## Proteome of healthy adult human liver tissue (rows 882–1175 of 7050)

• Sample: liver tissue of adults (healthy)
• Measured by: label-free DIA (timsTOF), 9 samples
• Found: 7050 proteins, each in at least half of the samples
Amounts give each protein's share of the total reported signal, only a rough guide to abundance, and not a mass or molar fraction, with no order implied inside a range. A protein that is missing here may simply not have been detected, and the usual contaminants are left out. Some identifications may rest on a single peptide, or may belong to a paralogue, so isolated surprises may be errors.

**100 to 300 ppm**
• A1BG, Alpha-1-B glycoprotein
• ABRACL, Costars family protein ABRACL
• ACP1, Low molecular weight phosphotyrosine protein phosphatase
• ACSL4, Long-chain-fatty-acid--CoA ligase 4
• ACSS2, Acetyl-coenzyme A synthetase, cytoplasmic
• ACSS3, Acyl-CoA synthetase short-chain family member 3, mitochondrial
• ACTN2, Alpha-actinin-2
• ACTR2, Actin-related protein 2
• AFMID, Kynurenine formamidase
• AGT, Angiotensinogen
• AGXT2, Alanine--glyoxylate aminotransferase 2, mitochondrial
• AK1, Adenylate kinase isoenzyme 1
• AKR1C2, Aldo-keto reductase family 1 member C2
• AKR1C4, Aldo-keto reductase family 1 member C4
• AKR1E2, 1,5-anhydro-D-fructose reductase
• ALDH1A3, Retinaldehyde dehydrogenase 3
• ALDOC, Fructose-bisphosphate aldolase C
• AMACR, Alpha-methylacyl-CoA racemase
• ANP32B, Acidic leucine-rich nuclear phosphoprotein 32 family member B
• AP1M1, AP-1 complex subunit mu-1
• APCS, Serum amyloid P-component
• APEX1, DNA repair nuclease/redox regulator APEX1
• APOA4, Apolipoprotein A-IV
• ARGLU1, Arginine and glutamate-rich protein 1
• ARHGAP1, Rho GTPase-activating protein 1
• ARL6IP5, PRA1 family protein 3
• ARMC9, LisH domain-containing protein ARMC9
• ARPC2, Actin-related protein 2/3 complex subunit 2
• ARPC5, Actin-related protein 2/3 complex subunit 5
• ASPDH, Aspartate dehydrogenase domain-containing protein
• ATIC, Bifunctional purine biosynthesis protein ATIC
• ATL2, Atlastin-2
• AZGP1, Zinc-alpha-2-glycoprotein
• BANF1, Barrier-to-autointegration factor
• BASP1, Brain acid soluble protein 1
• BBOX1, Gamma-butyrobetaine dioxygenase
• C8orf82, UPF0598 protein C8orf82
• CALU, Calumenin
• CAMK2D, calcium/calmodulin-dependent protein kinase
• CAPN1, Calpain-1 catalytic subunit
• CAST, Calpastatin
• CAVIN2, Caveolae-associated protein 2
• CCS, Copper chaperone for superoxide dismutase
• CCT5, T-complex protein 1 subunit epsilon
• CD63, CD63 antigen
• CDC42, Cell division control protein 42 homolog
• CDH1, Cadherin-1
• CDK5RAP3, CDK5 regulatory subunit-associated protein 3
• CEPT1, Choline/ethanolaminephosphotransferase 1
• CERS2, Ceramide synthase 2
• CHCHD10, Coiled-coil-helix-coiled-coil-helix domain-containing protein 10, mitochondrial
• CHCHD3, MICOS complex subunit MIC19
• CLEC4G, C-type lectin domain family 4 member G
• CLEC4M, C-type lectin domain family 4 member M
• CLIC4, Chloride intracellular channel protein 4
• CLYBL, Citramalyl-CoA lyase, mitochondrial
• CMC4, Cx9C motif-containing protein 4
• COL18A1, Collagen alpha-1(XVIII) chain
• COL3A1, Collagen alpha-1(III) chain
• COQ9, Ubiquinone biosynthesis protein COQ9, mitochondrial
• COX6C, Cytochrome c oxidase subunit 6C
• COX7B, Cytochrome c oxidase subunit 7B, mitochondrial
• CPPED1, Serine/threonine-protein phosphatase CPPED1
• CSE1L, Exportin-2
• CSF3R, Granulocyte colony-stimulating factor receptor
• CSRP1, Cysteine and glycine-rich protein 1
• CYP1A1, Cytochrome P450 1A1
• CZIB, CXXC motif containing zinc binding protein
• DAG1, Dystroglycan 1
• DBNL, Drebrin-like protein
• DDX17, Probable ATP-dependent RNA helicase DDX17
• DDX39A, ATP-dependent RNA helicase DDX39A
• DDX39B, Spliceosome RNA helicase DDX39B
• DECR2, Peroxisomal 2,4-dienoyl-CoA reductase [(3E)-enoyl-CoA-producing]
• DHCR7, 7-dehydrocholesterol reductase
• DHRS4, Dehydrogenase/reductase SDR family member 4
• DHRS7, Dehydrogenase/reductase SDR family member 7
• DHTKD1, 2-oxoadipate dehydrogenase complex component E1
• DNPH1, 5-hydroxymethyl-dUMP N-hydrolase
• DUSP3, Dual specificity protein phosphatase 3
• ECHDC1, Ethylmalonyl-CoA decarboxylase
• EEF1A2, Elongation factor 1-alpha 2
• EFHD1, EF-hand domain-containing protein D1
• EFHD2, EF-hand domain-containing protein D2
• EGFL7, Epidermal growth factor-like protein 7
• EHD1, EH domain-containing protein 1
• EIF1AY, Eukaryotic translation initiation factor 1A, Y-chromosomal
• EIF1B, Eukaryotic translation initiation factor 1b
• EIF3A, Eukaryotic translation initiation factor 3 subunit A
• ELOC, Elongin-C
• EMD, Emerin
• EMILIN1, EMILIN-1
• ENPEP, Glutamyl aminopeptidase
• ENY2, Transcription and mRNA export factor ENY2
• EPS8L2, Epidermal growth factor receptor kinase substrate 8-like protein 2
• ERGIC1, Endoplasmic reticulum-Golgi intermediate compartment protein 1
• ESRRB, Steroid hormone receptor ERR2
• ESYT1, Extended synaptotagmin-1
• ETFRF1, Electron transfer flavoprotein regulatory factor 1
• ETHE1, Persulfide dioxygenase ETHE1, mitochondrial
• F11R, Junctional adhesion molecule A
• FCGR2B, Low affinity immunoglobulin gamma Fc region receptor II-b
• FLNC, Filamin-C
• FTH1, Ferritin heavy chain
• FUBP1, Far upstream element-binding protein 1
• FXN, Frataxin, mitochondrial
• G3BP1, Ras GTPase-activating protein-binding protein 1
• GALE, UDP-glucose 4-epimerase
• GCHFR, GTP cyclohydrolase 1 feedback regulatory protein
• GCSH, Glycine cleavage system H protein, mitochondrial
• GET3, ATPase GET3
• GFUS, GDP-L-fucose synthase
• GK, Glycerol kinase
• GLS2, Glutaminase liver isoform, mitochondrial
• GLYATL1, Glycine N-acyltransferase-like protein 1
• GLYCTK, Glycerate kinase
• GNB2, Guanine nucleotide-binding protein G(I)/G(S)/G(T) subunit beta-2
• GPT2, Alanine aminotransferase 2
• GSTK1, Glutathione S-transferase kappa 1
• GSTP1, Glutathione S-transferase P
• H3-7, Histone H3-7
• HACD3, Very-long-chain (3R)-3-hydroxyacyl-CoA dehydratase 3
• HDHD2, Haloacid dehalogenase-like hydrolase domain-containing protein 2
• HLA-A, HLA class I histocompatibility antigen, A alpha chain
• HLA-DRA, HLA class II histocompatibility antigen, DR alpha chain
• HLA-DRB1, HLA class II histocompatibility antigen, DRB1 beta chain
• HNRNPH3, Heterogeneous nuclear ribonucleoprotein H3
• HNRNPL, Heterogeneous nuclear ribonucleoprotein L
• HP1BP3, Heterochromatin protein 1-binding protein 3
• HPGD, 15-hydroxyprostaglandin dehydrogenase [NAD(+)]
• HSD17B12, Very-long-chain 3-oxoacyl-CoA reductase
• HSD17B2, 17-beta-hydroxysteroid dehydrogenase type 2
• HSPA2, Heat shock-related 70 kDa protein 2
• HYI, Putative hydroxypyruvate isomerase
• IDH3A, Isocitrate dehydrogenase [NAD] subunit alpha, mitochondrial
• IGKV2-29, Immunoglobulin kappa variable 2-29
• IGKV3-20, Immunoglobulin kappa variable 3-20
• IGKV3D-20, Immunoglobulin kappa variable 3D-20
• IKBIP, Inhibitor of nuclear factor kappa-B kinase-interacting protein
• IMMT, MICOS complex subunit MIC60
• ITGA1, Integrin alpha-1
• ITIH2, Inter-alpha-trypsin inhibitor heavy chain H2
• KARS1, Lysine--tRNA ligase
• LSS, Lanosterol synthase
• LYZ, Lysozyme C
• MACROD1, ADP-ribose glycohydrolase MACROD1
• MAL2, Protein MAL2
• MANF, Mesencephalic astrocyte-derived neurotrophic factor
• MCCC1, Methylcrotonoyl-CoA carboxylase subunit alpha, mitochondrial
• MCFD2, Multiple coagulation factor deficiency protein 2
• MGLL, Monoglyceride lipase
• MIA2, Melanoma inhibitory activity protein 2
• MSRA, Mitochondrial peptide methionine sulfoxide reductase
• MSRB2, Methionine-R-sulfoxide reductase B2, mitochondrial
• MT-ATP8, ATP synthase F(0) complex subunit 8
• MYO18A, Unconventional myosin-XVIIIa
• NAXE, NAD(P)H-hydrate epimerase
• NCALD, Neurocalcin-delta
• NDUFA10, NADH dehydrogenase [ubiquinone] 1 alpha subcomplex subunit 10, mitochondrial
• NDUFA12, NADH dehydrogenase [ubiquinone] 1 alpha subcomplex subunit 12
• NDUFA13, NADH dehydrogenase [ubiquinone] 1 alpha subcomplex subunit 13
• NDUFB5, NADH dehydrogenase [ubiquinone] 1 beta subcomplex subunit 5, mitochondrial
• NDUFS2, NADH dehydrogenase [ubiquinone] iron-sulfur protein 2, mitochondrial
• NDUFS5, NADH dehydrogenase [ubiquinone] iron-sulfur protein 5
• NME1, Nucleoside diphosphate kinase A
• NPEPPS, Puromycin-sensitive aminopeptidase
• NSDHL, Sterol-4-alpha-carboxylate 3-dehydrogenase, decarboxylating
• NSFL1C, NSFL1 cofactor p47
• NUCB2, Nucleobindin-2
• NUMA1, Nuclear mitotic apparatus protein 1
• OTUB1, Ubiquitin thioesterase OTUB1
• PA2G4, Proliferation-associated protein 2G4
• PABPC1, Polyadenylate-binding protein 1
• PACSIN3, Protein kinase C and casein kinase substrate in neurons protein 3
• PAICS, Bifunctional phosphoribosylaminoimidazole carboxylase/phosphoribosylaminoimidazole succinocarboxamide synthetase
• PALM, Paralemmin-1
• PDCD6, Programmed cell death protein 6
• PDCD6IP, Programmed cell death 6-interacting protein
• PDE10A, Phosphodiesterase
• PDIA5, Protein disulfide-isomerase A5
• PDLIM2, PDZ and LIM domain protein 2
• PECR, Peroxisomal trans-2-enoyl-CoA reductase
• PFKL, ATP-dependent 6-phosphofructokinase, liver type
• PGM2, Phosphopentomutase
• PIN4, Peptidyl-prolyl cis-trans isomerase NIMA-interacting 4
• PKM, Pyruvate kinase PKM
• PLEC, Plectin
• PMVK, Phosphomevalonate kinase
• PNP, Purine nucleoside phosphorylase
• POMGNT2, Protein O-linked-mannose beta-1,4-N-acetylglucosaminyltransferase 2
• PPP1CA, Serine/threonine-protein phosphatase PP1-alpha catalytic subunit
• PPP2CA, Serine/threonine-protein phosphatase 2A catalytic subunit alpha isoform
• PPP2R1A, Serine/threonine-protein phosphatase 2A 65 kDa regulatory subunit A alpha isoform
• PPT1, Palmitoyl-protein thioesterase 1
• PRKAA1, 5'-AMP-activated protein kinase catalytic subunit alpha-1
• PRKACG, cAMP-dependent protein kinase catalytic subunit gamma
• PRKAR1A, cAMP-dependent protein kinase type I-alpha regulatory subunit
• PRKAR2A, cAMP-dependent protein kinase type II-alpha regulatory subunit
• PRKDC, DNA-dependent protein kinase catalytic subunit
• PRPSAP1, Phosphoribosyl pyrophosphate synthase-associated protein 1
• PRTN3, Myeloblastin
• PSMA2, Proteasome subunit alpha type-2
• PSMA3, Proteasome subunit alpha type-3
• PSMC2, 26S proteasome regulatory subunit 7
• PSMC6, 26S proteasome regulatory subunit 10B
• PSMD1, 26S proteasome non-ATPase regulatory subunit 1
• PSMD11, 26S proteasome non-ATPase regulatory subunit 11
• PSMD13, 26S proteasome non-ATPase regulatory subunit 13
• PSMD2, 26S proteasome non-ATPase regulatory subunit 2
• PSMD6, 26S proteasome non-ATPase regulatory subunit 6
• PTGES3, Prostaglandin E synthase 3
• PXMP2, Peroxisomal membrane protein 2
• RAB12, Ras-related protein Rab-12
• RAB14, Ras-related protein Rab-14
• RAB5C, Ras-related protein Rab-5C
• RACK1, Small ribosomal subunit protein RACK1
• RBMX, RNA-binding motif protein, X chromosome
• REEP5, Receptor expression-enhancing protein 5
• RMDN3, Regulator of microtubule dynamics protein 3
• RNPEP, Aminopeptidase B
• RPL11, Large ribosomal subunit protein uL5
• RPL13A, Large ribosomal subunit protein uL13
• RPL14, Large ribosomal subunit protein eL14
• RPL28, Large ribosomal subunit protein eL28
• RPL29, Large ribosomal subunit protein eL29
• RPL3, Large ribosomal subunit protein uL3
• RPL34, Large ribosomal subunit protein eL34
• RPL38, Large ribosomal subunit protein eL38
• RPL8, Large ribosomal subunit protein uL2
• RPS10P5, Putative ribosomal protein eS10-like
• RPS11, Small ribosomal subunit protein uS17
• RPS4X, Small ribosomal subunit protein eS4, X isoform
• S100A10, Protein S100-A10
• SAR1B, Small COPII coat GTPase SAR1B
• SAT2, Thialysine N-epsilon-acetyltransferase
• SDSL, Serine dehydratase-like
• SEC11A, Signal peptidase complex catalytic subunit SEC11A
• SEC22B, Vesicle-trafficking protein SEC22b
• SEC24C, Protein transport protein Sec24C
• SEC61B, Protein transport protein Sec61 subunit beta
• SEPTIN9, Septin-9
• SF3B2, Splicing factor 3B subunit 2
• SFPQ, Splicing factor, proline- and glutamine-rich
• SH3BGRL3, SH3 domain-binding glutamic acid-rich-like protein 3
• SKP1, S-phase kinase-associated protein 1
• SLC25A11, Mitochondrial 2-oxoglutarate/malate carrier protein
• SLC37A4, Glucose-6-phosphate exchanger SLC37A4
• SLCO1B1, Solute carrier organic anion transporter family member 1B1
• SLCO1B3, Solute carrier organic anion transporter family member 1B3
• SNRPD3, Small nuclear ribonucleoprotein Sm D3
• SNX1, Sorting nexin-1
• SNX12, Sorting nexin-12
• SNX2, Sorting nexin-2
• SNX3, Sorting nexin-3
• SON, Protein SON
• SORBS1, Sorbin and SH3 domain-containing protein 1
• SP100, Nuclear autoantigen Sp-100
• SPTB, Spectrin beta chain, erythrocytic
• SRP14, Signal recognition particle 14 kDa protein
• SRPRB, Signal recognition particle receptor subunit beta
• SRSF2, Serine/arginine-rich splicing factor 2
• SRSF7, Serine/arginine-rich splicing factor 7
• SSB, Lupus La protein
• STARD10, START domain-containing protein 10
• STIM1, Stromal interaction molecule 1
• STX12, Syntaxin-12
• SYNJ2BP, Synaptojanin-2-binding protein
• TAF1L, Transcription initiation factor TFIID subunit 1-like
• TCP1, T-complex protein 1 subunit alpha
• TECR, Very-long-chain enoyl-CoA reductase
• THOP1, Thimet oligopeptidase
• TIMM44, Mitochondrial import inner membrane translocase subunit TIM44
• TIMM8A, Mitochondrial import inner membrane translocase subunit Tim8 A
• TMBIM6, Bax inhibitor 1
• TMED5, Transmembrane emp24 domain-containing protein 5
• TMEM135, Transmembrane protein 135
• TMEM205, Transmembrane protein 205
• TMX1, Thioredoxin-related transmembrane protein 1
• TNKS1BP1, 182 kDa tankyrase-1-binding protein
• TNXB, Tenascin XB
• TOLLIP, Toll-interacting protein
• TRAP1, Heat shock protein 75 kDa, mitochondrial
• TRIM25, E3 ubiquitin/ISG15 ligase TRIM25
• TRIM28, Transcription intermediary factor 1-beta
• TUBA4A, Tubulin alpha-4A chain
• TXNDC12, Thioredoxin domain-containing protein 12
• TXNL1, Thioredoxin-like protein 1
• U2AF2, Splicing factor U2AF 65 kDa subunit
• UBE2I, SUMO-conjugating enzyme UBC9
• UBQLN1, Ubiquilin-1
• UQCR11, Cytochrome b-c1 complex subunit 10
• USP5, Ubiquitin carboxyl-terminal hydrolase 5
• YARS1, Tyrosine--tRNA ligase, cytoplasmic
• ZYX, Zyxin